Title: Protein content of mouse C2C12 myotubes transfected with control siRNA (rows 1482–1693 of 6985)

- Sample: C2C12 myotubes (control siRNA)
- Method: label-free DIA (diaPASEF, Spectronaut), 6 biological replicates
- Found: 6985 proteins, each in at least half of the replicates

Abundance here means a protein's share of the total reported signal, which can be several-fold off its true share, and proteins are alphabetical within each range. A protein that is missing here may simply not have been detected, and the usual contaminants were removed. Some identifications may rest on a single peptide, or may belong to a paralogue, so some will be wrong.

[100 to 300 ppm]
- Abcb10
- Abce1
- Abcf2
- Abhd11
- Abhd16a
- Acad12
- Acot2
- Acsl5
- Agk
- Agl
- Agtrap
- Akap6
- Akr1b10
- Akr1b8
- Alkbh7
- Amfr
- Anp32a
- Anpep
- Ap1b1
- Apex1
- Apmap
- App
- Arf4
- Armcx3
- Arpc1b
- Arpc2
- Arpc5
- Atic
- Atp6ap1
- Atp6v1f
- Atp6v1g1
- B2m
- Baiap2l1
- Bcam
- Btf3
- C1qtnf3
- Cacybp
- Cap1
- Capg
- Cc2d1a
- Ccdc134
- Cd82
- Cd9
- Cdc5l
- Cdk5rap3
- Cept1
- Chd4
- Chmp1a
- Chrnd
- Clasp1
- Cmc1
- Cope
- Cops2
- Cops4
- Cops8
- Copz1
- Coq6
- Coq8b
- Cox7c
- Cstf2
- Cul7
- Ddx46
- Dhx29
- Dlg1
- Dnah5
- Dnajb6
- Dnm2
- Dpm1
- Dusp3
- Emc2
- Emc8
- Epha2
- Epn2
- Erbin
- Erlin2
- Esyt2
- Etf1
- Fads1
- Fam136a
- Fam177a1
- Fam98b
- Filip1
- Fip1l1
- Fkbp11
- Fubp3
- Fxr2
- Fyn
- G3bp2
- Gadd45gip1
- Ggh
- Glb1
- Glipr2
- Glrx3
- Gng12
- Golt1b
- Got1
- Gps1
- Gss
- Gstz1
- Gtpbp4
- Gys1
- H1-0
- H1-1
- H3c1
- Hars1
- Hcfc1
- Hras
- Hs2st1
- Hsdl1
- Igfbp5
- Ik
- Itga3
- Jph1
- Kgd4
- Kpna3
- Lactb
- Larp4
- Lsm8
- Ly6c1
- Magoh/Magohb
- Maip1
- Mat2a
- Micu1
- Mpc2
- Mrpl43
- Mrps17
- Mrps30
- Mtnd4
- Mustn1
- Myh10
- Mymk
- Mymx
- Ncln
- Ndufa11
- Ndufaf1
- Ndufb11
- Nedd4
- Nhlrc3
- Nid2
- Nif3l1
- Nln
- Nop58
- Nudc
- Nup155
- Ola1
- Otud4
- Oxa1l
- Pakap
- Pam16
- Pcm1
- Pde2a
- Pigs
- Pip4p2
- Plod1
- Poglut1
- Ppa1
- Ppp1r18
- Prrc2c
- Prune2
- Ptbp3
- Ptcd3
- Ptgr3
- Pttg1ip
- Pura
- Pvr
- Rabgap1
- Rad23b
- Rras
- Rsu1
- S100a6
- Sf3b4
- Sh3gl1
- Slc12a2
- Slc12a4
- Slc25a1
- Slc44a4
- Slc6a6
- Smarcc2
- Smdt1
- Smu1
- Snrpb/Snrpn
- Sntb2
- Snx4
- Snx9
- Srm
- Srp68
- Srrt
- Srsf5
- Styxl2
- Sugt1
- Supt16h
- Supv3l1
- Swap70
- Syne2
- Tbl2
- Tcirg1
- Timm9
- Tmem119
- Tmem167a
- Tmlhe
- Tmsb4x
- Tollip
- Tpr
- Ttll12
- Ubl4a
- Usp19
- Vamp8
- Vasp
- Vps45
- Vps4b
- Yme1l1
- Zc3h15